PIK3AP1 (Phosphoinositide-3-kinase adaptor protein 1), Sus scrofa

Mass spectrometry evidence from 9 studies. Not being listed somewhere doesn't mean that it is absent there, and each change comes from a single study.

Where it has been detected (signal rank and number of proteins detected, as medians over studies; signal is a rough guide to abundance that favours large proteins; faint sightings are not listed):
- peripheral blood mononuclear cells [rank 1200 of 2800 (1 study)]
- anterior pituitary cells [rank 2400 of 6400 (1 study)]
- liver [rank 2400 of 5600 (1 study)]
- pancreas [rank 2700 of 6500 (2 studies, 1600 to 3800)]
- lung [rank 2700 of 4600 (1 study)]
- endometrium [rank 3500 of 5100 (1 study)]
- pituitary gland [rank 4400 of 6400 (1 study)]
- pancreatic ductal organoids [rank 5500 of 8300 (1 study)]